Equus caballus DDX42 (RNA helicase)

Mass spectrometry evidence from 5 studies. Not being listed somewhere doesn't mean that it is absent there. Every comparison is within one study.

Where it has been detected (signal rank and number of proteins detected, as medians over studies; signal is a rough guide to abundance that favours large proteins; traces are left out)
* endometrium — #1200 of 2000 (1 study)
* myofibroblasts — #1700 of 3200 (1 study)
* articular cartilage — #1800 of 3000 (1 study)
* common digital extensor tendon — #2400 of 3800 (1 study)
* superficial digital flexor tendon — #2600 of 4600 (1 study)
* right atrium — #2700 of 4800 (1 study)
* right ventricle — #2700 of 4600 (1 study)
* deep digital flexor tendon — #2500 of 3900 (1 study)
* left atrium — #2800 of 4500 (1 study)
* left ventricle — #2900 of 4500 (1 study)